**Uap1 – UDP-N-acetylglucosamine pyrophosphorylase 1 in Cricetulus griseus**

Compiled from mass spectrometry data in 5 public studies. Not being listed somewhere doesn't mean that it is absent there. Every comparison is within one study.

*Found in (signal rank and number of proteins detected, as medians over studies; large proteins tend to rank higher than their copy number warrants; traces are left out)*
V79 cells	no. 300 of 2200 (1 study)
CHO-K1 cells	no. 670 of 3700 (4 studies, 280 to 1100)
CHO-K1GS cells	no. 2600 of 4700 (1 study)